Cer with a 23:2 acyl chain

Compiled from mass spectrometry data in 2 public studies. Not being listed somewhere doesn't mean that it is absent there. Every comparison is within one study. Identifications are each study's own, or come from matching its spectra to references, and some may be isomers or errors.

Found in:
* epididymal adipose tissue (Mus musculus) — 1 study
* liver (Mus musculus) — 1 study
* skeletal muscle (Mus musculus) — 1 study

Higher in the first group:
* femoral muscle of male C57BL/6J mice | aged (112 weeks) vs young (8 weeks) | 2.1-fold (n=5)